# Gallus gallus ZMIZ1 (SP-RING-type domain-containing protein)

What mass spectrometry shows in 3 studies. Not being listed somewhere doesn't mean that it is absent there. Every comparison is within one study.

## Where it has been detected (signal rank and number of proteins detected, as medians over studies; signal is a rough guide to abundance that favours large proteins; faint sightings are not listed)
* brain: rank 3700 of 6300 (1 study)
* DT40 cells: rank 4200 of 6100 (1 study)
* chondrogenic micromass culture: rank 4200 of 5900 (1 study)

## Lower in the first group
* day 15 vs day 1 of chondrogenic culture [chondrogenic micromass cultures from chicken embryonic limb bud chondroprogenitor cells]: 2.7x (n=3)